== Cytosolic proteome of human fibroblasts infected with Sendai virus versus uninfected cells ==

Human fibroblasts were infected with Sendai virus, a respirovirus that strongly activates RIG-I/MDA5–MAVS signalling and interferon production, or left uninfected. The cells were fractionated into nuclear, organelle and cytosolic fractions, and this comparison covers the cytosol. Transcription factors and coactivators that enter the nucleus on activation, such as IRF3, NF-κB p65 and the CREB coactivator CRTC2, can be followed here as losses from the cytosol.

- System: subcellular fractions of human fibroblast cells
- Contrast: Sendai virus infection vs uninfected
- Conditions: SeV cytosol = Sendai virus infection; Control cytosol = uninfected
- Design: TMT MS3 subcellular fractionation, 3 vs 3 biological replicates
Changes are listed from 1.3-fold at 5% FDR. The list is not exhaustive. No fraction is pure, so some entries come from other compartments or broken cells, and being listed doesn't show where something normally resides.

Of 6992 proteins compared, 52 were higher and 10 lower in “SeV cytosol” than in “Control cytosol”.

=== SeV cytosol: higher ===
- IFIT3 – Interferon-induced protein with tetratricopeptide repeats 3 — 14-fold, q=2e-07
- IFIT2 – Interferon-induced protein with tetratricopeptide repeats 2 — 11-fold, q=3e-05
- P/V/C – Phosphoprotein from Sendai virus — 11-fold, q=2e-07
- IFIT1 – Antiviral innate immune response effector IFIT1 — 10-fold, q=1e-06
- IFI44 – Interferon-induced protein 44 — 8.7-fold, q=0.002
- IFIH1 – Interferon-induced helicase C domain-containing protein 1 — 8.7-fold, q=7e-05
- ISG20 – Interferon-stimulated gene 20 kDa protein — 7.4-fold, q=0.0002
- RIGI – Antiviral innate immune response receptor RIG-I — 7-fold, q=3e-05
- GBP4 – Guanylate-binding protein 4 — 7-fold, q=0.01
- OASL – 2'-5'-oligoadenylate synthase-like protein — 6.9-fold, q=1e-06
- N – Nucleoprotein from Sendai virus — 6.2-fold, q=0.0002
- MX1 – Interferon-induced GTP-binding protein Mx1 — 5.5-fold, q=0.001
- ISG15 – Ubiquitin-like protein ISG15 — 4.3-fold, q=0.001
- L – RNA-directed RNA polymerase L from Sendai virus — 4.1-fold, q=7e-05
- MX2 – Interferon-induced GTP-binding protein Mx2 — 4.1-fold, q=0.01
- NUAK2 – NUAK family SNF1-like kinase 2 — 3.8-fold, q=0.0008
- TRAF1 – TNF receptor-associated factor 1 — 3.6-fold, q=0.0004
- IRAK2 – Interleukin-1 receptor-associated kinase-like 2 — 3.2-fold, q=0.0008
- EPSTI1 – Epithelial-stromal interaction protein 1 — 3.1-fold, q=0.01
- TENT5A – Terminal nucleotidyltransferase 5A — 2.8-fold, q=0.0007
- USP18 – Ubl carboxyl-terminal hydrolase 18 — 2.7-fold, q=0.03
- HERC5 – E3 ISG15--protein ligase HERC5 — 2.7-fold, q=0.0009
- HERC6 – Probable E3 ubiquitin-protein ligase HERC6 — 2.6-fold, q=0.007
- M – Matrix protein from Sendai virus — 2.6-fold, q=0.0007
- IL6 – Interleukin-6 — 2.3-fold, q=0.01
- CDKN1A – Cyclin-dependent kinase inhibitor 1 — 2.2-fold, q=0.04
- ZFP36L1 – mRNA decay activator protein ZFP36L1 — 2.1-fold, q=0.003
- ZNFX1 – NFX1-type zinc finger-containing protein 1 — 2.1-fold, q=0.0007
- NOCT – Nocturnin — 2-fold, q=0.01
- ZFP36L2 – mRNA decay activator protein ZFP36L2 — 2-fold, q=0.003
- ZFP36 – mRNA decay activator protein ZFP36 — 1.9-fold, q=0.03
- IRF9 – Interferon regulatory factor 9 — 1.9-fold, q=0.0008
- SOD2 – Superoxide dismutase [Mn], mitochondrial — 1.8-fold, q=0.04
- ZC3HAV1 – Zinc finger CCCH-type antiviral protein 1 — 1.8-fold, q=0.0007
- SAMD9L – Sterile alpha motif domain-containing protein 9-like — 1.8-fold, q=0.008
- ETS2 – Protein C-ets-2 — 1.8-fold, q=0.02
- GYG1 – Glycogenin-1 — 1.8-fold, q=0.001
- OAS2 – 2'-5'-oligoadenylate synthase 2 — 1.7-fold, q=0.02
- IGFBP6 – Insulin-like growth factor-binding protein 6 — 1.7-fold, q=0.01
- TNFAIP3 – Tumor necrosis factor alpha-induced protein 3 — 1.7-fold, q=0.001
- TTC39B – Tetratricopeptide repeat protein 39B — 1.7-fold, q=0.05
- ETV3 – ETS translocation variant 3 — 1.6-fold, q=0.03
- GBP1 – Guanylate-binding protein 1 — 1.6-fold, q=0.005
- APOL2 – Apolipoprotein L2 — 1.5-fold, q=0.03
- RCAN1 – Calcipressin-1 — 1.5-fold, q=0.02
- GBP3 – Guanylate-binding protein 3 — 1.5-fold, q=0.01
- TRIM21 – E3 ubiquitin-protein ligase TRIM21 — 1.5-fold, q=0.005
- SAMHD1 – Deoxynucleoside triphosphate triphosphohydrolase SAMHD1 — 1.5-fold, q=0.01
- DTX3L – E3 ubiquitin-protein ligase DTX3L — 1.4-fold, q=0.01
- BCL10 – B-cell lymphoma/leukemia 10 — 1.4-fold, q=0.02
- TRIM26 – Tripartite motif-containing protein 26 — 1.4-fold, q=0.03
- WARS1 – Tryptophan--tRNA ligase, cytoplasmic — 1.4-fold, q=0.04

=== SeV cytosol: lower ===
- NFKBIB – NF-kappa-B inhibitor beta — 3.1-fold, q=6e-05
- IRF3 – Interferon regulatory factor 3 — 2.2-fold, q=0.002
- NFKBIE – NF-kappa-B inhibitor epsilon — 2-fold, q=0.003
- FOSL1 – Fos-related antigen 1 — 1.7-fold, q=0.004
- OSBPL3 – Oxysterol-binding protein-related protein 3 — 1.6-fold, q=0.003
- TRAF2 – TNF receptor-associated factor 2 — 1.6-fold, q=0.03
- EWSR1 – RNA-binding protein EWS — 1.6-fold, q=0.03
- CRTC2 – CREB-regulated transcription coactivator 2 — 1.5-fold, q=0.02
- RELA – Transcription factor p65 — 1.5-fold, q=0.02
- HDAC5 – Histone deacetylase 5 — 1.3-fold, q=0.05

Interferon-induced proteins (IFIT1–3, IFI44, MDA5/IFIH1, RIG-I, MX1, ISG15) and viral proteins rise in the cytosol. IRF3, RELA and CRTC2 fall, consistent with movement into the nucleus, and HDAC5 also falls. The NF-κB inhibitors NFKBIB and NFKBIE also fall, as expected when they are degraded during NF-κB activation.